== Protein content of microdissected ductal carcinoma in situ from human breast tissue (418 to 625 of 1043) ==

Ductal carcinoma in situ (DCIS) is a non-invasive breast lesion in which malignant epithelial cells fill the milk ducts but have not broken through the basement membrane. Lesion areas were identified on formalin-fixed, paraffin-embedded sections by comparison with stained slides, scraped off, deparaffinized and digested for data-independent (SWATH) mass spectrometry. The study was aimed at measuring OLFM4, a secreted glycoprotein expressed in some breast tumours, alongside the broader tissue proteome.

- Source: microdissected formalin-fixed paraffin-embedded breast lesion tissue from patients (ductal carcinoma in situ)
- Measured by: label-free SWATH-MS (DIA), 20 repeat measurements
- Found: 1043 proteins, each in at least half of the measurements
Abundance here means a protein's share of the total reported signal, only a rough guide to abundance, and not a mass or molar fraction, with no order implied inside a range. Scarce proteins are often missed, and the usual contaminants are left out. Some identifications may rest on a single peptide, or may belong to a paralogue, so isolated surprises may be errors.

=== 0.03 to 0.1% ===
Medium-chain specific acyl-CoA dehydrogenase, mitochondrial (ACADM); Acyl-coenzyme A thioesterase 2, mitochondrial (ACOT2/ACOT1); Actin-related protein 3 (ACTR3); Adipogenesis regulatory factor (ADIRF); AH receptor-interacting protein (AIP); Delta-1-pyrroline-5-carboxylate dehydrogenase, mitochondrial (ALDH4A1); Annexin A3 (ANXA3); Annexin A4 (ANXA4); Acylamino-acid-releasing enzyme (APEH); Adipocyte plasma membrane-associated protein (APMAP); Apolipoprotein B-100 (APOB); Apolipoprotein C-III (APOC3); Apolipoprotein E (APOE); ADP-ribosylation factor 3 (ARF3/ARF1); Actin-related protein 2/3 complex subunit 3 (ARPC3); Actin-related protein 2/3 complex subunit 5 (ARPC5); Bifunctional purine biosynthesis protein ATIC (ATIC); Sodium/potassium-transporting ATPase subunit alpha-1 (ATP1A1); ATP synthase F(1) complex subunit delta, mitochondrial (ATP5F1D); Caldesmon (CALD1); Calpain-1 catalytic subunit (CAPN1); Caveolae-associated protein 1 (CAVIN1); Carbonyl reductase [NADPH] 1 (CBR1); T-complex protein 1 subunit gamma (CCT3).
Hsp90 co-chaperone Cdc37 (CDC37); Complement factor B (CFB); Cytoskeleton-associated protein 4 (CKAP4); Creatine kinase B-type (CKB); Calponin-1 (CNN1); Collagen alpha-1(XII) chain (COL12A1); Collagen alpha-1(IV) chain (COL4A1); Collagen type VI alpha 3 chain (COL6A3); Coatomer subunit beta' (COPB2); Coatomer subunit gamma-1 (COPG1); Cystatin-B (CSTB); Plasma membrane ascorbate-dependent reductase CYBRD1 (CYBRD1); L-xylulose reductase (DCXR); Spliceosome RNA helicase DDX39B (DDX39B); ATP-dependent RNA helicase A (DHX9); Dihydrolipoyllysine-residue acetyltransferase component of pyruvate dehydrogenase complex, mitochondrial (DLAT); Dynamin-2 (DNM2); Enoyl-CoA hydratase, mitochondrial (ECHS1); Eukaryotic translation elongation factor 1 epsilon-1 (EEF1E1); EH domain-containing protein 2 (EHD2); ELAV-like protein 1 (ELAVL1); Epoxide hydrolase 1 (EPHX1); Endoplasmic reticulum resident protein 29 (ERP29); Phenylalanine--tRNA ligase alpha subunit (FARSA).
rRNA 2'-O-methyltransferase fibrillarin (FBL); Fructose-1,6-bisphosphatase 1 (FBP1); Filamin-B (FLNB); Rab GDP dissociation inhibitor alpha (GDI1); Lactoylglutathione lyase (GLO1); Glyoxalase domain-containing protein 4 (GLOD4); Glia maturation factor beta (GMFB); Glia maturation factor gamma (GMFG); Glycerol-3-phosphate dehydrogenase [NAD(+)], cytoplasmic (GPD1); Glucose-6-phosphate isomerase (GPI); Histone H2A type 1 (H2AC11/H2AC7/H2AC20/…); Trifunctional enzyme subunit alpha, mitochondrial (HADHA); Guanosine-3',5'-bis(diphosphate) 3'-pyrophosphohydrolase MESH1 (HDDC3); HLA class I histocompatibility antigen, A alpha chain (HLA-A); HLA class II histocompatibility antigen, DR alpha chain (HLA-DRA); HLA class II histocompatibility antigen, DRB1 beta chain (HLA-DRB1); Heterogeneous nuclear ribonucleoprotein A1 (HNRNPA1); Heterogeneous nuclear ribonucleoprotein F (HNRNPF); Heterochromatin protein 1-binding protein 3 (HP1BP3); Histidine-rich glycoprotein (HRG); Immunoglobulin kappa variable 4-1 (IGKV4-1); Laminin subunit beta-2 (LAMB2); Cytosol aminopeptidase (LAP3); Leucine-rich repeat-containing protein 47 (LRRC47).
U6 snRNA-associated Sm-like protein LSm3 (LSM3); Core histone macro-H2A.2 (MACROH2A2); Myosin-10 (MYH10); Myosin regulatory light chain 12B (MYL12B/MYL12A); Myosin regulatory light polypeptide 9 (MYL9); Unconventional myosin-Ic (MYO1C); NADH dehydrogenase [ubiquinone] 1 beta subcomplex subunit 4 (NDUFB4); Na(+)/H(+) exchange regulatory cofactor NHE-RF1 (NHERF1); Nidogen-1 (NID1); Protein NipSnap homolog 2 (NIPSNAP2); Nucleophosmin (NPM1); 2-oxoglutarate dehydrogenase complex component E1 (OGDH); Alpha-1-acid glycoprotein 1 (ORM1); Polyadenylate-binding protein 2 (PABPN1); Protein disulfide-isomerase A4 (PDIA4); Perilipin-1 (PLIN1); Perilipin-3 (PLIN3); Perilipin-4 (PLIN4); Serine/threonine-protein phosphatase 2A catalytic subunit beta isoform (PPP2CB/PPP2CA); Glucosidase 2 subunit beta (PRKCSH); Proteasome subunit beta type-6 (PSMB6); Glycogen phosphorylase, brain form (PYGB); Ras-related protein Rab-14 (RAB14); Ras-related protein Rab-6A (RAB6A).
Ras-related C3 botulinum toxin substrate 2 (RAC2); RNA-binding protein Raly (RALY); RNA-binding motif protein, X chromosome (RBMX); Large ribosomal subunit protein eL14 (RPL14); Large ribosomal subunit protein eL20 (RPL18A); Large ribosomal subunit protein eL22 (RPL22); Large ribosomal subunit protein eL34 (RPL34); Large ribosomal subunit protein eL42 (RPL36A/RPL36AL); Large ribosomal subunit protein uL4 (RPL4); Large ribosomal subunit protein P1 (RPLP1); Small ribosomal subunit protein uS15 (RPS13); Small ribosomal subunit protein eS1 (RPS3A); Small ribosomal subunit protein eS4, X isoform (RPS4X); Small ribosomal subunit protein eS8 (RPS8); Ribosome-binding protein 1 (RRBP1); Ras suppressor protein 1 (RSU1); Protein S100-A11 (S100A11); Protein S100-A9 (S100A9); Sec1 family domain-containing protein 1 (SCFD1); Serpin B6 (SERPINB6); Pigment epithelium-derived factor (SERPINF1); Serine hydroxymethyltransferase, mitochondrial (SHMT2); Solute carrier family 25 member 3 (SLC25A3); ADP/ATP translocase 2 (SLC25A5).
Solute carrier family 2, facilitated glucose transporter member 1 (SLC2A1); Band 3 anion transport protein (SLC4A1); Small nuclear ribonucleoprotein Sm D3 (SNRPD3); Sorting nexin-3 (SNX3); Superoxide dismutase [Mn], mitochondrial (SOD2); Spectrin alpha chain, non-erythrocytic 1 (SPTAN1); Signal recognition particle 14 kDa protein (SRP14); Translocon-associated protein subunit delta (SSR4); Hsc70-interacting protein (ST13); Heterogeneous nuclear ribonucleoprotein Q (SYNCRIP); T-complex protein 1 subunit alpha (TCP1); Transthyretin (TTR); Tubulin alpha-4A chain (TUBA4A); Thioredoxin domain-containing protein 17 (TXNDC17); UTP--glucose-1-phosphate uridylyltransferase (UGP2); Cytochrome b-c1 complex subunit 1, mitochondrial (UQCRC1); Cytochrome b-c1 complex subunit Rieske, mitochondrial (UQCRFS1); Ubiquitin carboxyl-terminal hydrolase 5 (USP5); Vacuolar protein sorting-associated protein 26A (VPS26A); Zyxin (ZYX).

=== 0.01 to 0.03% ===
Aconitate hydratase, mitochondrial (ACO2); Alpha-actinin-4 (ACTN4); Aldo-keto reductase family 1 member B1 (AKR1B1); Aflatoxin B1 aldehyde reductase member 2 (AKR7A2); Aldehyde dehydrogenase, mitochondrial (ALDH2); Annexin A11 (ANXA11); Complement component C9 (C9); Cullin-associated NEDD8-dissociated protein 1 (CAND1); Calnexin (CANX); T-complex protein 1 subunit delta (CCT4); T-complex protein 1 subunit zeta (CCT6A); Complement factor H (CFH); Coactosin-like protein (COTL1); Cysteine-rich protein 2 (CRIP2); Catenin alpha-1 (CTNNA1); Cytochrome c (CYCS); Acyl-CoA-binding protein (DBI).
Dehydrogenase/reductase SDR family member 7 (DHRS7); Cytoplasmic dynein 1 heavy chain 1 (DYNC1H1); Electron transfer flavoprotein subunit alpha, mitochondrial (ETFA); Protein flightless-1 homolog (FLII); Far upstream element-binding protein 1 (FUBP1); GDP-L-fucose synthase (GFUS); Histone H2A type 2-B (H2AC21); Hemoglobin subunit gamma-1 (HBG1/HBG2); Hepatoma-derived growth factor (HDGF); Vigilin (HDLBP); Adenosine 5'-monophosphoramidase HINT1 (HINT1); Heterogeneous nuclear ribonucleoprotein A/B (HNRNPAB); Heterogeneous nuclear ribonucleoprotein H3 (HNRNPH3); Hypoxanthine-guanine phosphoribosyltransferase (HPRT1); Antiviral innate immune response effector IFIT1 (IFIT1); Interleukin enhancer-binding factor 3 (ILF3); Inter-alpha-trypsin inhibitor heavy chain H2 (ITIH2).
Leucine-rich alpha-2-glycoprotein (LRG1); Microtubule-associated protein 4 (MAP4); Malectin (MLEC); Myeloperoxidase (MPO); C-1-tetrahydrofolate synthase, cytoplasmic (MTHFD1); N-acetyl-D-glucosamine kinase (NAGK); Nuclear mitotic apparatus protein 1 (NUMA1); Poly [ADP-ribose] polymerase 1 (PARP1); Programmed cell death 6-interacting protein (PDCD6IP); Proteolipid protein 2 (PLP2); Purine nucleoside phosphorylase (PNP); Serine/threonine-protein phosphatase PP1-beta catalytic subunit (PPP1CB); Serine/threonine-protein phosphatase 2A 65 kDa regulatory subunit A alpha isoform (PPP2R1A); Proteasome subunit beta type-1 (PSMB1); Proteasome activator complex subunit 3 (PSME3); Dihydropteridine reductase (QDPR); Small ribosomal subunit protein eS19 (RPS19).
RuvB-like 2 (RUVBL2); Protein transport protein Sec31A (SEC31A); Septin-2 (SEPTIN2); Antithrombin-III (SERPINC1); Protein SET (SET); Sideroflexin-3 (SFXN3); Extracellular superoxide dismutase [Cu-Zn] (SOD3); Signal peptidase complex subunit 2 (SPCS2); Spectrin beta chain, non-erythrocytic 1 (SPTBN1); Serine/arginine-rich splicing factor 7 (SRSF7); Translocon-associated protein subunit gamma (SSR3); Stress-induced-phosphoprotein 1 (STIP1); Stomatin (STOM); Lamina-associated polypeptide 2, isoforms beta/gamma (TMPO); Toll-interacting protein (TOLLIP); E3 UFM1-protein ligase 1 (UFL1); X-ray repair cross-complementing protein 6 (XRCC6).